**Compounds identified in brown rice (Oryza sativa)**

Brown rice is the whole rice grain with only the husk removed, so the bran and germ are retained. A sample was analysed by untargeted liquid chromatography–tandem mass spectrometry, and compounds were named by matching fragment spectra to reference libraries.

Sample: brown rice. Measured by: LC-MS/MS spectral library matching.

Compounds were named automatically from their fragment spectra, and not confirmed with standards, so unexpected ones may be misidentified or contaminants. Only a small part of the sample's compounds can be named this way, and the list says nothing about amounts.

Feruloylputrescine
Glycerophosphocholine
Phenylalanine
Tryptophan
Tyrosine

Glycerophosphocholine is a breakdown product of membrane phospholipids, which are plentiful in the bran and germ. Feruloylputrescine is one of the ferulic acid conjugates typical of cereal grains.